**Osteonectin (SPARC) in Canis lupus**

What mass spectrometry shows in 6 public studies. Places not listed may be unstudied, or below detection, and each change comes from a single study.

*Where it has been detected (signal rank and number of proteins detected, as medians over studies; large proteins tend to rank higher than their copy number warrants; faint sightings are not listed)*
bone	no. 6 of 110 (1 study)
cerebrospinal fluid	no. 130 of 1000 (1 study)
endothelial colony-forming cells	no. 930 of 7200 (1 study)
mammary tumor	no. 770 of 2000 (1 study)

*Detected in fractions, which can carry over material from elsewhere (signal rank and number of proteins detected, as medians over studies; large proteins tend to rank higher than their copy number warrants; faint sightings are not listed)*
cerebrospinal fluid, depleted of abundant proteins	no. 40 of 1100 (1 study)
adipose-derived mesenchymal stem cells, culture medium	no. 41 of 580 (2 studies)
cerebrospinal fluid, SEC fraction 5	no. 100 of 1200 (1 study)
cerebrospinal fluid, SEC fraction 4	no. 210 of 1100 (1 study)
cerebrospinal fluid, extracellular vesicles	no. 230 of 1300 (1 study)

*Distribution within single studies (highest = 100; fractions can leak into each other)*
fractions of cerebrospinal fluid: depleted of abundant proteins 100, SEC fraction 5 25, whole 20, extracellular vesicles 7, down to SEC fraction 4 6

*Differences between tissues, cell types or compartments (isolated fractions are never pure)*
SEC fraction 3 (EV-enriched) vs intact CSF, in pooled cerebrospinal fluid from dogs: 2.4x lower (n=3)
SEC fraction 3 vs SEC fraction 5, in pooled cerebrospinal fluid from dogs: 3.8x lower (n=3)